rpl12.L (Large ribosomal subunit protein uL11), Xenopus laevis

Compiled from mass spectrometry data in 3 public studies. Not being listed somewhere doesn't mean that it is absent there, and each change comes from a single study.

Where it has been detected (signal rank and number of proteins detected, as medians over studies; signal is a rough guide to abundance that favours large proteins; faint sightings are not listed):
  oocytes	no. 98 of 5100 (1 study)
  animal cap blastomeres	no. 90 of 740 (1 study)

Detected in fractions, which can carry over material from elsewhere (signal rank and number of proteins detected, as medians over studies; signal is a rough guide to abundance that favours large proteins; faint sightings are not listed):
  egg extract, sucrose gradient fraction	no. 230 of 2000 (1 study)